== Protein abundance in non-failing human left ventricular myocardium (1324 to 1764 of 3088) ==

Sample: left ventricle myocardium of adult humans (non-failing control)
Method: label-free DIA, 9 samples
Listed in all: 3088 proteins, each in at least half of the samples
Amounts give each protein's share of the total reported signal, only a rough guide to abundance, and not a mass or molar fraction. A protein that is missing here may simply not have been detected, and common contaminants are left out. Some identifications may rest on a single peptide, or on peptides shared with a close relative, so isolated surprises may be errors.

symbol,protein,abundance (ppm)
HDHD3,Haloacid dehalogenase-like hydrolase domain-containing protein 3,30
RPS19,Small ribosomal subunit protein eS19,30
CLUH,Clustered mitochondria protein homolog,30
HDDC2,5'-deoxynucleotidase HDDC2,30
CSNK2A1,Casein kinase II subunit alpha,30
OPLAH,5-oxoprolinase,30
FXYD1,Phospholemman,30
NFU1,"NFU1 iron-sulfur cluster scaffold homolog, mitochondrial",30
MSI2,RNA-binding protein Musashi homolog 2,30
SNF8,Vacuolar-sorting protein SNF8,30
EPRS1,Bifunctional glutamate/proline--tRNA ligase,30
HNRNPA0,Heterogeneous nuclear ribonucleoprotein A0,30
CLGN,Calmegin,30
SLC25A24,Mitochondrial adenyl nucleotide antiporter SLC25A24,30
PPIL1,Peptidyl-prolyl cis-trans isomerase-like 1,30
COA6,Cytochrome c oxidase assembly factor 6 homolog,30
DAP3,Small ribosomal subunit protein mS29,30
S100A6,Protein S100-A6,30
MVP,Major vault protein,30
BPTF,Nucleosome-remodeling factor subunit BPTF,30
ALDH1L1,Cytosolic 10-formyltetrahydrofolate dehydrogenase,30
EML1/EML2/EML5/…,Echinoderm microtubule-associated protein-like 1,30
SDHAF2,"Succinate dehydrogenase assembly factor 2, mitochondrial",30
NAE1,NEDD8-activating enzyme E1 regulatory subunit,29
SCPEP1,Retinoid-inducible serine carboxypeptidase,29
AMT,"Aminomethyltransferase, mitochondrial",29
MTX1,Metaxin-1,29
DPT,Dermatopontin,29
NIT1,Deaminated glutathione amidase,29
CST3,Cystatin-C,29
DCLK3,Serine/threonine-protein kinase DCLK3,29
EIF2S1,Eukaryotic translation initiation factor 2 subunit 1,29
LPP,Lipoma-preferred partner,29
EPHX2,Bifunctional epoxide hydrolase 2,29
TXNDC5,Thioredoxin domain-containing protein 5,29
PYURF,"Protein preY, mitochondrial",29
RPS13,Small ribosomal subunit protein uS15,29
ANXA4,Annexin A4,29
MAGOH,Protein mago nashi homolog,29
DPP9,Dipeptidyl peptidase 9,29
EIF3F,Eukaryotic translation initiation factor 3 subunit F,29
SPEG,Striated muscle preferentially expressed protein kinase,29
PSMD6,26S proteasome non-ATPase regulatory subunit 6,29
SCARA3,Scavenger receptor class A member 3,29
PTMS,Parathymosin,29
BAG2,BAG family molecular chaperone regulator 2,29
ZYX,Zyxin,29
ADPRS,ADP-ribosylhydrolase ARH3,29
ARL8B,ADP-ribosylation factor-like protein 8B,28
DHX9,ATP-dependent RNA helicase A,28
RUVBL1,RuvB-like 1,28
GMPPB,Mannose-1-phosphate guanylyltransferase catalytic subunit beta,28
PPP1R12C,Protein phosphatase 1 regulatory subunit 12C,28
CSTB,Cystatin-B,28
CSRP1,Cysteine and glycine-rich protein 1,28
BANF1,Barrier-to-autointegration factor,28
LMCD1,LIM and cysteine-rich domains protein 1,28
PPP1R14C,Protein phosphatase 1 regulatory subunit 14C,28
TMED10,Transmembrane emp24 domain-containing protein 10,28
MTIF2,"Translation initiation factor IF-2, mitochondrial",28
TAGLN,Transgelin,28
IDE,Insulin-degrading enzyme,28
PDLIM7,PDZ and LIM domain protein 7,28
PDCD6,Programmed cell death protein 6,28
VAMP2/VAMP3,Vesicle-associated membrane protein 2,28
LCLAT1,Lysocardiolipin acyltransferase 1,28
ISCU,Iron-sulfur cluster assembly enzyme ISCU,28
SGCB,Beta-sarcoglycan,28
SACM1L,Phosphatidylinositol-3-phosphatase SAC1,28
MRPL19,Large ribosomal subunit protein bL19m,28
PPM1K,Protein phosphatase Mn(2+)-dependent 1K,28
SNU13,NHP2-like protein 1,28
UQCC2,Ubiquinol-cytochrome c reductase complex assembly factor 2,28
UNC119B,Protein unc-119 homolog B,28
MICOS13,MICOS complex subunit MIC13,28
LAMP1,Lysosome-associated membrane glycoprotein 1,28
LIMS1/LIMS2,LIM and senescent cell antigen-like-containing domain protein 1,28
PERM1,PGC-1 and ERR-induced regulator in muscle protein 1,28
NDUFAF4,NADH dehydrogenase [ubiquinone] 1 alpha subcomplex assembly factor 4,28
SRI,Sorcin,28
ELAVL1,ELAV-like protein 1,28
ATPAF2,ATP synthase mitochondrial F1 complex assembly factor 2,28
PTGR1,Prostaglandin reductase 1,28
PRMT1,Protein arginine N-methyltransferase 1,27
HEXA,Beta-hexosaminidase subunit alpha,27
TOM1,Target of Myb1 membrane trafficking protein,27
EIF4B,Eukaryotic translation initiation factor 4B,27
LIMCH1,LIM and calponin homology domains-containing protein 1,27
IGKV3D-20/IGKV3-20,Immunoglobulin kappa variable 3D-20,27
YWHAB,14-3-3 protein beta/alpha,27
CDIPT,CDP-diacylglycerol--inositol 3-phosphatidyltransferase,27
ATP5IF1,"ATPase inhibitor, mitochondrial",27
RPL24,Large ribosomal subunit protein eL24,27
ITGA11,Integrin alpha-11,27
POFUT1,GDP-fucose protein O-fucosyltransferase 1,27
MKKS,Alternative protein MKKS,27
RPS25,Small ribosomal subunit protein eS25,27
TXN2,"Thioredoxin, mitochondrial",27
PSMC1,26S proteasome regulatory subunit 4,27
PROB1,Proline-rich basic protein 1,27
ECHDC3,"Enoyl-CoA hydratase domain-containing protein 3, mitochondrial",27
RPL17,Large ribosomal subunit protein uL22,27
TNPO1,Transportin-1,27
ARPC1A,Actin-related protein 2/3 complex subunit 1A,27
KDM3A,Lysine-specific demethylase 3A,27
LMAN2,Vesicular integral-membrane protein VIP36,27
PRMT6,Protein arginine N-methyltransferase 6,27
ATG3,Ubiquitin-like-conjugating enzyme ATG3,27
NUDT8,Mitochondrial coenzyme A diphosphatase NUDT8,27
ARF6,ADP-ribosylation factor 6,27
PGLS,6-phosphogluconolactonase,27
RPN2,Dolichyl-diphosphooligosaccharide--protein glycosyltransferase subunit 2,27
PLG,Plasminogen,27
UBE2L3,Ubiquitin-conjugating enzyme E2 L3,27
ASS1,Argininosuccinate synthase,27
SUPV3L1,"ATP-dependent RNA helicase SUPV3L1, mitochondrial",27
STRAP,Serine-threonine kinase receptor-associated protein,27
MAPK1,Mitogen-activated protein kinase 1,27
HRG,Histidine-rich glycoprotein,27
PRUNE1,Exopolyphosphatase PRUNE1,27
SEC23A/SEC23B,Protein transport protein Sec23A,27
RPL10,Large ribosomal subunit protein uL16,26
KHSRP,Far upstream element-binding protein 2,26
SCN11A,Sodium channel protein type 11 subunit alpha,26
AHNAK2,Protein AHNAK2,26
EARS2,"Nondiscriminating glutamyl-tRNA synthetase EARS2, mitochondrial",26
AGRN,Agrin,26
DDX21,Nucleolar RNA helicase 2,26
PCYT2,Ethanolamine-phosphate cytidylyltransferase,26
EFEMP1,EGF-containing fibulin-like extracellular matrix protein 1,26
RANBP1,Ran-specific GTPase-activating protein,26
TMEM11,"Transmembrane protein 11, mitochondrial",26
MYH11,Myosin-11,26
CSK,Tyrosine-protein kinase CSK,26
DYNLL1/DYNLL2,"Dynein light chain 1, cytoplasmic",26
FBLN1,Fibulin-1,26
D2HGDH,"D-2-hydroxyglutarate dehydrogenase, mitochondrial",26
REEP5,Receptor expression-enhancing protein 5,26
DNPH1,5-hydroxymethyl-dUMP N-hydrolase,26
COPS7A,COP9 signalosome complex subunit 7a,26
RPS10,Small ribosomal subunit protein eS10,26
RBBP4/RBBP7,Histone-binding protein RBBP4,26
CCAR2,Cell cycle and apoptosis regulator protein 2,26
KARS1,Lysine--tRNA ligase,26
PLPBP,Pyridoxal phosphate homeostasis protein,26
POSTN,Periostin,26
EIF3K,Eukaryotic translation initiation factor 3 subunit K,26
PNP,Purine nucleoside phosphorylase,26
CAT,Catalase,26
RAB9B,Ras-related protein Rab-9B,25
SFPQ,"Splicing factor, proline- and glutamine-rich",25
HMCN2,Hemicentin-2,25
TIMM8B,Mitochondrial import inner membrane translocase subunit Tim8 B,25
PPT1,Palmitoyl-protein thioesterase 1,25
PALM2AKAP2,PALM2-AKAP2 fusion protein,25
G3BP1,Ras GTPase-activating protein-binding protein 1,25
FLOT1,Flotillin-1,25
FLII,Protein flightless-1 homolog,25
SURF1,Surfeit locus protein 1,25
SERPINF1,Pigment epithelium-derived factor,25
ILF2,Interleukin enhancer-binding factor 2,25
TMT1A,Thiol S-methyltransferase TMT1A,25
ARL8A/ARL8B,ADP-ribosylation factor-like protein 8A,25
MYH10,Myosin-10,25
FBLN2,Fibulin-2,25
TARS1,"Threonine--tRNA ligase 1, cytoplasmic",25
CFH,Complement factor H,25
MECR,"Enoyl-[acyl-carrier-protein] reductase, mitochondrial",25
UBE2V1,Ubiquitin-conjugating enzyme E2 variant 1,25
CDKN2C,Cyclin-dependent kinase 4 inhibitor C,25
MYO18B,Unconventional myosin-XVIIIb,25
DDRGK1,DDRGK domain-containing protein 1,25
EIF1B/EIF1,Eukaryotic translation initiation factor 1b,25
NXF3,Nuclear RNA export factor 3,25
TJP1,Tight junction protein 1,25
RBM39,RNA-binding protein 39,25
ADD1,Alpha-adducin,25
BPHL,Serine hydrolase BPHL,25
COPS8,COP9 signalosome complex subunit 8,25
EFHD1,EF-hand domain-containing protein D1,25
STAT1,Signal transducer and activator of transcription 1-alpha/beta,25
COX7A2L,"Cytochrome c oxidase subunit 7A2-like, mitochondrial",25
FKBP14,Peptidyl-prolyl cis-trans isomerase FKBP14,25
MLEC,Malectin,25
RPL23,Large ribosomal subunit protein uL14,24
UBE2D3/UBE2D2,Ubiquitin-conjugating enzyme E2 D3,24
PDE1A,"Dual specificity calcium/calmodulin-dependent 3',5'-cyclic nucleotide phosphodiesterase 1A",24
PPIL3,Peptidyl-prolyl cis-trans isomerase-like 3,24
MFF,Mitochondrial fission factor,24
SPCS2,Signal peptidase complex subunit 2,24
GPAT3,Glycerol-3-phosphate acyltransferase 3,24
FUBP1/FUBP3,Far upstream element-binding protein 1,24
EML5,Echinoderm microtubule-associated protein-like 5,24
PDAP1,28 kDa heat- and acid-stable phosphoprotein,24
RPS20,Small ribosomal subunit protein uS10,24
RPL34,Large ribosomal subunit protein eL34,24
AP2A1,AP-2 complex subunit alpha-1,24
JPT2,Jupiter microtubule associated homolog 2,24
NAPG,Gamma-soluble NSF attachment protein,24
CD163,Scavenger receptor cysteine-rich type 1 protein M130,24
KLC1,Kinesin light chain 1,24
APOE,Apolipoprotein E,24
PNPT1,"Polyribonucleotide nucleotidyltransferase 1, mitochondrial",24
PREB,Guanine nucleotide-exchange factor SEC12,24
ARMCX1,Armadillo repeat-containing X-linked protein 1,24
ITIH4,Inter-alpha-trypsin inhibitor heavy chain H4,24
ATP6V1E1,V-type proton ATPase subunit E 1,24
HARS2,"Histidine--tRNA ligase, mitochondrial",24
TRIM28,Transcription intermediary factor 1-beta,24
SCAMP3,Secretory carrier-associated membrane protein 3,24
MRPL49,Large ribosomal subunit protein mL49,24
CDK1/CDK4/CDK2/…,Cyclin-dependent kinase 1,24
MAPT,Microtubule-associated protein tau,24
GLG1,Golgi apparatus protein 1,24
CZIB,CXXC motif containing zinc binding protein,24
FSCN1,Fascin,24
RNPEP,Aminopeptidase B,24
LCMT1,Leucine carboxyl methyltransferase 1,24
SYNJ2BP,Synaptojanin-2-binding protein,24
HNRNPH3,Heterogeneous nuclear ribonucleoprotein H3,24
PSMD14,26S proteasome non-ATPase regulatory subunit 14,24
DAG1,Dystroglycan 1,24
PLIN5,Perilipin-5,24
STT3B,Dolichyl-diphosphooligosaccharide--protein glycosyltransferase subunit STT3B,24
RNASEH2A,Ribonuclease H2 subunit A,24
AARSD1,Alanyl-tRNA editing protein Aarsd1,24
REXO2,"Oligoribonuclease, mitochondrial",24
TMED9,Transmembrane emp24 domain-containing protein 9,24
CACNA2D1,Voltage-dependent calcium channel subunit alpha-2/delta-1,24
HUWE1,E3 ubiquitin-protein ligase HUWE1,24
RHOG,Rho-related GTP-binding protein RhoG,24
RUVBL2,RuvB-like 2,24
GLRX3,Glutaredoxin-3,24
TRA2B,Transformer-2 protein homolog beta,24
ITIH2,Inter-alpha-trypsin inhibitor heavy chain H2,24
CTSG,Cathepsin G,23
OXSM,"3-oxoacyl-[acyl-carrier-protein] synthase, mitochondrial",23
VPS25,Vacuolar protein-sorting-associated protein 25,23
PRKACG,cAMP-dependent protein kinase catalytic subunit gamma,23
DSC2,Desmocollin-2,23
COPE,Coatomer subunit epsilon,23
CHCHD7,Coiled-coil-helix-coiled-coil-helix domain-containing protein 7,23
ATP2B4,Plasma membrane calcium-transporting ATPase 4,23
SF3B3,Splicing factor 3B subunit 3,23
RAD23B,UV excision repair protein RAD23 homolog B,23
NME3,Nucleoside diphosphate kinase 3,23
ATP6V1B2,"V-type proton ATPase subunit B, brain isoform",23
FDPS,Farnesyl pyrophosphate synthase,23
KPNA4,Importin subunit alpha-3,23
TBC1D4,TBC1 domain family member 4,23
NUTM2B/NUTM2E/NUTM2A,NUT family member 2B,23
KTN1,Kinectin,23
PCBD2,Pterin-4-alpha-carbinolamine dehydratase 2,23
PTPN11,Tyrosine-protein phosphatase non-receptor type 11,23
BCAP31,B-cell receptor-associated protein 31,23
ABAT,"4-aminobutyrate aminotransferase, mitochondrial",23
DPP7,Dipeptidyl peptidase 2,23
NAP1L4,Nucleosome assembly protein 1-like 4,23
MRPS17,Small ribosomal subunit protein uS17m,23
TAF11,Transcription initiation factor TFIID subunit 11,23
MFN1,Mitofusin-1,23
SRP9,Signal recognition particle 9 kDa protein,23
GPD2,"Glycerol-3-phosphate dehydrogenase, mitochondrial",23
NUDT4,Diphosphoinositol polyphosphate phosphohydrolase 2,23
USO1,General vesicular transport factor p115,23
NEK7,Serine/threonine-protein kinase Nek7,23
RAB4A/RAB4B,Ras-related protein Rab-4A,23
LSM3,U6 snRNA-associated Sm-like protein LSm3,23
NUBP1,Cytosolic Fe-S cluster assembly factor NUBP1,23
SCFD1,Sec1 family domain-containing protein 1,23
RPL27,Large ribosomal subunit protein eL27,23
LARP1,La-related protein 1,22
NDUFAF3,NADH dehydrogenase [ubiquinone] 1 alpha subcomplex assembly factor 3,22
ATP6V1A,V-type proton ATPase catalytic subunit A,22
KANK2,KN motif and ankyrin repeat domain-containing protein 2,22
NONO,Non-POU domain-containing octamer-binding protein,22
PHKG1,"Phosphorylase b kinase gamma catalytic chain, skeletal muscle/heart isoform",22
HOMER1,Homer protein homolog 1,22
LAMTOR2,Ragulator complex protein LAMTOR2,22
AGFG1,Arf-GAP domain and FG repeat-containing protein 1,22
PIN1,Peptidyl-prolyl cis-trans isomerase NIMA-interacting 1,22
ATP6V1G1,V-type proton ATPase subunit G 1,22
THBS4,Thrombospondin-4,22
BPNT1,"3'(2'),5'-bisphosphate nucleotidase 1",22
CISD2,CDGSH iron-sulfur domain-containing protein 2,22
PRKAR2B,cAMP-dependent protein kinase type II-beta regulatory subunit,22
ACSS3,"Acyl-CoA synthetase short-chain family member 3, mitochondrial",22
MRPL50,Large ribosomal subunit protein mL50,22
MFGE8,Lactadherin,22
HPCAL1,Hippocalcin-like protein 1,22
MACROH2A2,Core histone macro-H2A.2,22
WNK1,Serine/threonine-protein kinase WNK1,22
VPS18,Vacuolar protein sorting-associated protein 18 homolog,22
GARS1,Glycine--tRNA ligase,22
PSMD5,26S proteasome non-ATPase regulatory subunit 5,22
NCOR1,Nuclear receptor corepressor 1,22
ADD3,Gamma-adducin,22
COA3,"Cytochrome c oxidase assembly factor 3 homolog, mitochondrial",22
STOM,Stomatin,22
TRMT10C,tRNA methyltransferase 10 homolog C,22
ACTR10,Actin-related protein 10,22
STRN,Striatin,22
ADI1,Acireductone dioxygenase,22
CDK5RAP3,CDK5 regulatory subunit-associated protein 3,22
PAICS,Bifunctional phosphoribosylaminoimidazole carboxylase/phosphoribosylaminoimidazole succinocarboxamide synthetase,22
SHMT2,"Serine hydroxymethyltransferase, mitochondrial",22
PPME1,Protein phosphatase methylesterase 1,22
PARVB/PARVA,Beta-parvin,22
MAP1B,Microtubule-associated protein 1B,22
DYNC1I1,Cytoplasmic dynein 1 intermediate chain 1,22
NUCB2,Nucleobindin-2,21
ARL2,ADP-ribosylation factor-like protein 2,21
MAVS,Mitochondrial antiviral-signaling protein,21
YBX3,Y-box-binding protein 3,21
ESYT1,Extended synaptotagmin-1,21
GALM,Galactose mutarotase,21
FBLIM1,Filamin-binding LIM protein 1,21
LNPEP,Leucyl-cystinyl aminopeptidase,21
NDRG3,Protein NDRG3,21
ALG5,Dolichyl-phosphate beta-glucosyltransferase,21
TACC2,Transforming acidic coiled-coil-containing protein 2,21
DNPEP,Aspartyl aminopeptidase,21
PET100,"Protein PET100 homolog, mitochondrial",21
ITIH1,Inter-alpha-trypsin inhibitor heavy chain H1,21
SH3BGRL3,SH3 domain-binding glutamic acid-rich-like protein 3,21
TSPAN9,Tetraspanin-9,21
NIF3L1,NIF3-like protein 1,21
DDX39B,Spliceosome RNA helicase DDX39B,21
MOCS1,Molybdenum cofactor biosynthesis protein 1,21
THEM6,Protein THEM6,21
MMP24OS,Protein MMP24OS,21
KIF2A,Kinesin-like protein KIF2A,21
HLA-C,"HLA class I histocompatibility antigen, C alpha chain",21
RNF114,E3 ubiquitin-protein ligase RNF114,21
RAB12,Ras-related protein Rab-12,21
PPP2R5A,Serine/threonine-protein phosphatase 2A 56 kDa regulatory subunit alpha isoform,21
UCHL1,Ubiquitin carboxyl-terminal hydrolase isozyme L1,21
PLXDC2,Plexin domain-containing protein 2,21
IARS1,"Isoleucine--tRNA ligase, cytoplasmic",21
OBSL1,Obscurin-like protein 1,21
UNC13B,Unc-13 homolog B,21
ECPAS,Proteasome adapter and scaffold protein ECM29,21
MAP7D1,MAP7 domain-containing protein 1,21
EXTL3,Exostosin-like 3,21
HYOU1,Hypoxia up-regulated protein 1,21
MIPEP,Mitochondrial intermediate peptidase,21
DDX19A,ATP-dependent RNA helicase DDX19A,21
ACOT11,Acyl-coenzyme A thioesterase 11,21
WDR77,Methylosome protein WDR77,21
CAP1,Adenylyl cyclase-associated protein 1,21
COPA,Coatomer subunit alpha,21
PSMD12,26S proteasome non-ATPase regulatory subunit 12,21
MAPRE2,Microtubule-associated protein RP/EB family member 2,21
ALPK3,Alpha-protein kinase 3,20
ABHD14B,Putative protein-lysine deacylase ABHD14B,20
CFI,Complement factor I,20
C2,Complement C2,20
SSBP1,"Single-stranded DNA-binding protein, mitochondrial",20
AZGP1,Zinc-alpha-2-glycoprotein,20
ACSS2,"Acetyl-coenzyme A synthetase, cytoplasmic",20
MRPS34,Small ribosomal subunit protein mS34,20
AIMP1,Aminoacyl tRNA synthase complex-interacting multifunctional protein 1,20
CRIP1,Cysteine-rich protein 1,20
NPC2,NPC intracellular cholesterol transporter 2,20
TATDN1,Deoxyribonuclease TATDN1,20
PSMD10,26S proteasome non-ATPase regulatory subunit 10,20
APOA4,Apolipoprotein A-IV,20
HK2/HK3,Hexokinase-2,20
CCDC47,PAT complex subunit CCDC47,20
BZW2,eIF5-mimic protein 1,20
MRPS2,Small ribosomal subunit protein uS2m,20
MRPS27,Small ribosomal subunit protein mS27,20
IGKV3D-11/IGKV3-11,Immunoglobulin kappa variable 3D-11,20
UFL1,E3 UFM1-protein ligase 1,20
POPDC1,Popeye domain-containing protein 1,20
APOA2,Apolipoprotein A-II,20
ASPH,Aspartyl/asparaginyl beta-hydroxylase,20
FASN,Fatty acid synthase,20
PPTC7,Protein phosphatase PTC7 homolog,20
AP2B1,AP-2 complex subunit beta,20
HNRNPH2,Heterogeneous nuclear ribonucleoprotein H2,20
GNG12,Guanine nucleotide-binding protein G(I)/G(S)/G(O) subunit gamma-12,20
MATR3,Matrin-3,20
MAT2B,Methionine adenosyltransferase 2 subunit beta,20
PDE1C,"Dual specificity calcium/calmodulin-dependent 3',5'-cyclic nucleotide phosphodiesterase 1C",20
SRM,Spermidine synthase,20
HMOX2,Heme oxygenase 2,20
TIMM50,Mitochondrial import inner membrane translocase subunit TIM50,20
EMC1,ER membrane protein complex subunit 1,20
RPS14,Small ribosomal subunit protein uS11,20
TMX2,Thioredoxin-related transmembrane protein 2,19
SFXN3,Sideroflexin-3,19
EIF3C,Eukaryotic translation initiation factor 3 subunit C,19
GPS1,COP9 signalosome complex subunit 1,19
MIX23,Protein MIX23,19
PPL,Periplakin,19
PON2,Serum paraoxonase/arylesterase 2,19
TBCB,Tubulin-folding cofactor B,19
HMGCL,"Hydroxymethylglutaryl-CoA lyase, mitochondrial",19
SET,Protein SET,19
SCARB2,Lysosome membrane protein 2,19
MLF2,Myeloid leukemia factor 2,19
C8G,Complement component C8 gamma chain,19
TFG,Protein TFG,19
DGCR6,Protein DGCR6,19
LNPK,Endoplasmic reticulum junction formation protein lunapark,19
RPS17,Small ribosomal subunit protein eS17,19
EHHADH,Peroxisomal bifunctional enzyme,19
LTBP1,Latent-transforming growth factor beta-binding protein 1,19
PABPC1/PABPC4,Polyadenylate-binding protein 1,19
NQO2,Ribosyldihydronicotinamide dehydrogenase [quinone],19
YBX1,Y-box-binding protein 1,19
AAK1,AP2-associated protein kinase 1,19
GORASP2,Golgi reassembly-stacking protein 2,19
ARL1,ADP-ribosylation factor-like protein 1,19
ITIH5,Inter-alpha-trypsin inhibitor heavy chain H5,19
KCTD16/KCTD8,BTB/POZ domain-containing protein KCTD16,19
RPL36,Large ribosomal subunit protein eL36,19
MRPL37,Large ribosomal subunit protein mL37,19
COBL,Protein cordon-bleu,19
ERAP1,Endoplasmic reticulum aminopeptidase 1,19
TTC6,Tetratricopeptide repeat protein 6,19
DUT,"Deoxyuridine 5'-triphosphate nucleotidohydrolase, mitochondrial",19
FAM98A,Protein FAM98A,19
CYB5B,Cytochrome b5 type B,19
NAPRT,Nicotinate phosphoribosyltransferase,19
NMNAT3,Nicotinamide/nicotinic acid mononucleotide adenylyltransferase 3,19
ADK,Adenosine kinase,19
COL4A1,Collagen alpha-1(IV) chain,19
HTRA2,"Serine protease HTRA2, mitochondrial",19
IPO5,Importin-5,19
AOC3,Amine oxidase [copper-containing] 3,19
FAU,Ubiquitin-like FUBI-ribosomal protein eS30 fusion protein,19
QNG1,Queuosine 5'-phosphate N-glycosylase/hydrolase,19
RPL13A,Large ribosomal subunit protein uL13,19
FXR1,RNA-binding protein FXR1,19
DNAJB6,DnaJ homolog subfamily B member 6,19
YAP1,Transcriptional coactivator YAP1,19
LRPAP1,Alpha-2-macroglobulin receptor-associated protein,19
SORD,Sorbitol dehydrogenase,19
KLK11,Kallikrein-11,19